# Ptpn9 Tyrosine-protein phosphatase non-receptor type 9, Mus musculus

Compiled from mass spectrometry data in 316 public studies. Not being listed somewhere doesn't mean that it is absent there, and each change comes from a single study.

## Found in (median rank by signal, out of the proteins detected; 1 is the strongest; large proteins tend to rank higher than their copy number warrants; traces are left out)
• primary neurons  no. 940 of 9200 (1 study)
• glomeruli  no. 1500 of 9700 (1 study)
• kidney glomerulus  no. 1900 of 8800 (1 study)
• cortical astrocytes  no. 1700 of 6500 (1 study)
• thalamus  no. 2000 of 8800 (1 study)
• RAW264.7 cells  no. 1500 of 4900 (1 study)
• induced regulatory T cells  no. 1400 of 3800 (1 study)
• mesangial cells  no. 1300 of 3500 (1 study)
• spinal cord macrophages  no. 2100 of 8400 (1 study)
• nucleus accumbens  no. 1700 of 5400 (1 study)
• liver sinusoidal endothelial cells  no. 1900 of 6500 (1 study)
• γδT17 cells  no. 1900 of 6100 (1 study)
• hippocampal neurons  no. 2100 of 7300 (2 studies, 2000 to 2100)
• subcutaneous adipose tissue  no. 2300 of 8700 (1 study)
• fibroblasts  no. 2200 of 7900 (1 study)
• embryo head  no. 2200 of 7400 (1 study)
• subcutaneous white adipose tissue  no. 2100 of 6900 (2 studies, 1500 to 2700)
• cancer-associated fibroblasts  no. 1900 of 5500 (1 study)
• Hepa 1-6 cells  no. 2300 of 7800 (1 study)
• visceral adipose tissue  no. 2500 of 8700 (1 study)
• midbrain  no. 2000 of 5100 (1 study)
• alveolar macrophages  no. 1800 of 4000 (1 study)
• B16-F10 cells  no. 2500 of 7400 (1 study)
• calvarial osteoblasts  no. 2000 of 4800 (1 study)
• cerebral microvessels  no. 1400 of 2300 (1 study)
• prefrontal cortex  no. 2200 of 5600 (4 studies, 1600 to 3300)
• NSC-34 cells  no. 2400 of 6300 (1 study)
• hippocampus  no. 2100 of 4800 (31 studies, middle half 1800 to 2400)
• lung fibroblasts  no. 2500 of 7100 (1 study)
• brain  no. 2400 of 5800 (33 studies, middle half 2000 to 2600)
• pericytes  no. 2200 of 5000 (1 study)
• podocytes  no. 2400 of 5500 (2 studies, 2300 to 2400)
• lymph node fibroblastic reticular cells  no. 1700 of 2800 (1 study)
• liver endothelial cells  no. 2100 of 4100 (1 study)
• immortalized bone marrow-derived macrophages  no. 2300 of 5100 (1 study)
• muscle stem cells  no. 2500 of 5900 (2 studies, 1300 to 3800)
• lung neutrophils  no. 2100 of 4200 (1 study)
• hypothalamus  no. 2600 of 6300 (5 studies, 1900 to 4000)
• C2C12 cells  no. 2600 of 6100 (2 studies, 2200 to 3000)
• striatum  no. 2500 of 5700 (7 studies, 1900 to 3200)
• cardiac outflow tract  no. 2700 of 6200 (1 study)
• epididymal white adipose tissue  no. 2600 of 6200 (3 studies, 1200 to 3100)
• dentate gyrus  no. 2300 of 4700 (1 study)
• brown adipose tissue  no. 2700 of 6300 (2 studies, 2000 to 3400)
• bone marrow neutrophils  no. 2200 of 4200 (1 study)
• embryonic fibroblasts  no. 2800 of 6400 (20 studies, middle half 2200 to 3200)
• cerebral cortex  no. 2500 of 5000 (13 studies, middle half 1600 to 2800)
• splenic red pulp macrophages  no. 2800 of 6400 (1 study)
• small cell lung cancer cells  no. 2700 of 5700 (1 study)
• T cells  no. 3100 of 7400 (1 study)
• alveolar type 2 cells  no. 2200 of 3700 (1 study)
• tenocytes  no. 2900 of 6200 (1 study)
• colon epithelium (Mus musculus with Citrobacter rodentium)  no. 2900 of 6300 (1 study)
• liver-recruited macrophages  no. 2500 of 4600 (1 study)
• cortex  no. 2700 of 5400 (2 studies)
• testis  no. 3000 of 6600 (6 studies, 1600 to 5400)
• cytotoxic T cells  no. 3000 of 6600 (5 studies, 2600 to 4200)
• gonadal white adipocytes  no. 3200 of 7600 (1 study)
• spinal cord  no. 2700 of 5400 (2 studies, 2200 to 3200)
• anterior presomitic mesoderm  no. 3200 of 7500 (1 study)
• somites  no. 3300 of 7500 (1 study)
• forebrain  no. 3300 of 7600 (1 study)
• thoracic aorta  no. 3400 of 7900 (1 study)
• colon epithelial cells  no. 3300 of 7300 (2 studies, 2700 to 3900)
• skin fibroblasts  no. 2800 of 5400 (1 study)
• posterior presomitic mesoderm  no. 3300 of 7400 (1 study)
• blood myeloid cells  no. 3000 of 6000 (1 study)
• aorta  no. 2600 of 4600 (2 studies, 2600 to 2700)
• glomerular endothelial cells  no. 2500 of 4000 (1 study)
• neocortex  no. 2800 of 5100 (1 study)
• pancreatic islets  no. 3600 of 8400 (3 studies, 3300 to 4900)
• hepatoma cells  no. 3700 of 8600 (1 study)
• peritoneal macrophages  no. 3300 of 6800 (1 study)
• osteoclasts  no. 2300 of 3400 (1 study)
• spleen  no. 3600 of 7800 (8 studies, middle half 3100 to 4000)
• kidney  no. 3300 of 6600 (13 studies, middle half 2600 to 3900)
• brain endothelial cells  no. 3400 of 7200 (1 study)
• N9 microglia  no. 3300 of 6300 (1 study)
• colon  no. 3900 of 8800 (3 studies, 3700 to 4800)
• retina  no. 3600 of 7300 (3 studies, 3500 to 4100)
• peritoneal mast cells  no. 2900 of 4700 (1 study)
• cortical neurons  no. 3200 of 6000 (5 studies, 2800 to 4100)
• cultured microglia  no. 3500 of 7000 (1 study)
• sperm  no. 2700 of 4200 (1 study)
• cultured hippocampal neurons  no. 2800 of 4400 (1 study)
• MutuDC cells  no. 3400 of 6400 (1 study)
• blood basophils  no. 2600 of 3700 (1 study)
• intestinal epithelial cells  no. 3600 of 7300 (1 study)
• glomerulus  no. 3400 of 6300 (3 studies, 3300 to 4000)
• sciatic nerve  no. 3600 of 7100 (2 studies, 3500 to 3600)
• colon (Mus musculus with Citrobacter rodentium)  no. 3000 of 4700 (1 study)
• lung  no. 3500 of 6500 (12 studies, middle half 2200 to 3800)
• Th2 cells  no. 3700 of 7200 (2 studies, 3100 to 4300)
• CD8+ T cells  no. 3600 of 6700 (4 studies, 2100 to 4100)
• nucleus pulposus  no. 2900 of 4300 (1 study)
• T-cell blasts  no. 2800 of 4100 (1 study)
• cerebellum  no. 3600 of 6600 (5 studies, 2600 to 4000)
• cortical cultures (Mus musculus with Human alphaherpesvirus 1)  no. 2900 of 4100 (1 study)
• mast cells  no. 3600 of 6600 (1 study)
• gastric epithelial cells  no. 3000 of 4400 (1 study)
• distal colon  no. 3500 of 6000 (1 study)
• stomach  no. 4000 of 7700 (3 studies, 3400 to 4500)
• liver  no. 3700 of 6300 (28 studies, middle half 3100 to 4000)
• thymus  no. 4200 of 7900 (2 studies, 4100 to 4300)
• hepatocytes  no. 4200 of 7700 (2 studies, 4000 to 4300)
• bone marrow-derived macrophages  no. 3800 of 6300 (5 studies, 2800 to 4300)
• MIN6 cells  no. 4400 of 8300 (1 study)
• mini-oocytes  no. 3800 of 6000 (1 study)
• BV-2 cells  no. 4100 of 7100 (2 studies, 3500 to 4600)
• jejunum  no. 4200 of 7600 (2 studies, 3300 to 5200)
• spinal cord stem cell cultures  no. 3400 of 4900 (1 study)
• lung adenocarcinoma cells  no. 3600 of 5500 (1 study)
• proximal colon  no. 3800 of 5900 (1 study)
• ovary  no. 4100 of 6900 (2 studies, 3300 to 4800)
• AML12 cells  no. 3700 of 5800 (2 studies, 2700 to 4700)
• round spermatids  no. 3900 of 6100 (2 studies, 3600 to 4100)
• CD4+ T cells  no. 3800 of 6100 (3 studies, 2900 to 4700)
• cardiomyocytes  no. 3700 of 5500 (1 study)
• heart  no. 4100 of 6800 (2 studies, 3700 to 4500)
• NIH-3T3 cells  no. 4100 of 6800 (3 studies, 1300 to 4400)
• bEnd.3 cells  no. 3800 of 5600 (1 study)
• primary myoblasts  no. 3900 of 6000 (1 study)
• adipose tissue  no. 4100 of 6500 (1 study)
• microglia  no. 4300 of 7200 (4 studies, 2300 to 6300)
• Th17 cells  no. 4000 of 6000 (1 study)
• lung tumor  no. 3800 of 5500 (1 study)
• ileum  no. 4100 of 6100 (1 study)
• embryo  no. 4000 of 5700 (1 study)
• head  no. 4000 of 5800 (1 study)
• MH22a cells  no. 4200 of 6300 (1 study)
• gonadal adipose tissue  no. 4400 of 6400 (1 study)
• skeletal muscle  no. 4800 of 7500 (2 studies, 4400 to 5200)
• IMG microglial cells  no. 4800 of 7300 (1 study)
• ML-1 cells  no. 4800 of 7100 (1 study)
• pancreas  no. 4900 of 7400 (2 studies, 4700 to 5000)
• large intestine  no. 4900 of 7300 (1 study)
• intestine  no. 5100 of 8000 (1 study)
• spermatogonia  no. 4900 of 7300 (1 study)
• dorsal root ganglion  no. 5400 of 8800 (2 studies)

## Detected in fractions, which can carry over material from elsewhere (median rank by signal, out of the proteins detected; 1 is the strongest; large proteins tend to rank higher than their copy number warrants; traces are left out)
• brain and spinal cord, myelin  no. 470 of 4400 (1 study)
• brain, extracellular vesicles  no. 520 of 3700 (1 study)
• brain endothelial cells, extracellular vesicles  no. 750 of 4900 (1 study)
• dermal microvascular endothelial cells, extracellular vesicles  no. 770 of 3300 (1 study)
• cerebral cortex, synaptosomes  no. 1700 of 8100 (1 study)
• hippocampus, synaptosomes  no. 1600 of 6600 (2 studies, 1300 to 1900)
• cerebral cortex, synaptoneurosomes  no. 2000 of 8600 (1 study)
• hippocampus, cytosol  no. 2100 of 7800 (1 study)

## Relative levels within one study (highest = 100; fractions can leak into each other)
• mesangial cells 100, glomerular endothelial cells 29, podocytes 28
• brain 100, kidney 57, liver 57
• cultured microglia 100, BV-2 cells 52, microglia 42
• brain 100, kidney 66, liver 53
• brain 100, lung 63, spleen 60, stomach 49, down to kidney 25
• dorsal spinal cord 100, sciatic nerve 45, dorsal root ganglion 36, paw skin 33
• fractions of 4T1 cells: 2800 g pellet 100, large extracellular vesicles 83, blebbisomes 66, small extracellular vesicles 20, down to motile vesicles 17

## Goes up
• rapamycin vs no rapamycin, both with anti-IgM + anti-CD40 + IL-4 [primary B cells from mouse lymph nodes, activated in culture]: 2.1x (n=3)
• sorafenib vs DMSO [C2C12 mouse myotubes]: 1.6x (n=3)
• 96 h vs 0 h [mouse embryonic stem cell-derived gastruloids]: quantified only in 96 h (n=3)
• 120 h vs 0 h [mouse embryonic stem cell-derived gastruloids]: quantified only in 120 h (n=3)
• day 4 neutrophils vs day 0 progenitors, control cells [neutrophils differentiated from mouse Hoxb8 cells for 4 days vs mouse Hoxb8 cell-derived progenitors, before differentiation]: 2.4x (n=3)
• hepatocyte-specific Atg7 knockout vs control [cytoplasmic fraction of livers from 3-month-old C57BL/6 mice]: 2.2x
• bleomycin vs saline, in Vcan heterozygous mice [lung tissue of mice]: 1.8x (n=3)
• 32 °C vs 37 °C, both in 350 mOsm/l medium [quiescent primary lung fibroblasts from mice, grown to confluence in culture]: 1.3x (n=2)
• day 21 vs day 7 of osteogenic differentiation [matrix vesicles isolated from extracellular matrix of MC3T3-E1 mouse osteoblast cultures]: 1.5x (n=3)
• Pkp2 conditional knockout vs control [right ventricle of mice]: 1.3x (n=5)
• round spermatids vs late diplotene spermatocytes [sorted male germ cells from mouse testis]: 1.7x (n=3)
• early diplotene vs late pachytene spermatocytes [sorted male germ cells from mouse testis]: 2x (n=3)
• smooth muscle-specific LRP1 knockout vs wild type [superior mesenteric artery of 14-week-old mice]: 2.5x (n=4)

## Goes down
• LPS + IL-4 stimulation vs naive [primary B cells from mouse lymph nodes, activated in culture]: 2.9x (n=3)
• DSS colitis day 80 vs healthy [decellularized extracellular matrix of colon from mice]: 1.8x (n=5)
• wild-type C. rodentium-attached cells (6 dpi) vs uninfected [EpCAM+ colonic epithelial cells sorted from distal colon of C57BL/6 mice]: 2.3x (n=3)
• CRM12 C. rodentium-attached cells (6 dpi) vs uninfected [EpCAM+ colonic epithelial cells sorted from distal colon of C57BL/6 mice]: 2.5x (n=3)
• day 3 vs day 0 of reprogramming, wild-type [mouse embryonic fibroblasts and early iPSC colonies during reprogramming with Yamanaka factors]: 1.9x (n=3)
• wild-type Citrobacter rodentium infection vs uninfected [intestinal epithelial cells isolated from the colon of mice]: 1.5x (n=2)
• 4 weeks vs 1 week of age [kidney of C57BL/6J mice]: 1.6x (n=10)
• old (24 months) vs young (3 months) [whole lung of C57BL/6 mice]: quantified only in young (n=4)
• young plasma sEV injection vs PBS injection [testis of 21-month-old male C57BL/6J mice]: 2.1x (n=4)

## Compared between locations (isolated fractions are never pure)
• MoVes vs large EVs [extracellular vesicles from mouse 4T1 breast cancer cells]: 5.5x lower (n=3)
• cerebellum vs frontal cortex [Mus musculus]: 1.6x lower (n=8)
• dorsal spinal cord vs dorsal root ganglia [Mus musculus]: 2.7x higher (n=6)
• kidney vs brain [Mus musculus]: 1.8x lower (n=2)
• kidney vs brain [Mus musculus]: 1.5x lower (n=2)
• liver vs brain [Mus musculus]: 1.8x lower (n=2)
• liver vs brain [Mus musculus]: 1.9x lower (n=2)
• lung vs liver, ZT7 [Mus musculus nuclear extract]: 3x higher (n=3)
• mesangial cells vs endothelial cells [Mus musculus]: 3.5x higher (n=5)
• nucleus vs whole cell input [mouse neural stem cells]: 1.8x lower (n=4)
• nucleus vs cytosol [mouse neural stem cells]: 1.6x lower (n=4)

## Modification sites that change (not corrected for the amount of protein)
• Y565 phosphotyrosine (O35239): Fgfr2 lacking exon 18 vs full-length Fgfr2 [mouse NMuMG mammary epithelial cells stably expressing the indicated construct]: 4.3x higher (n=3)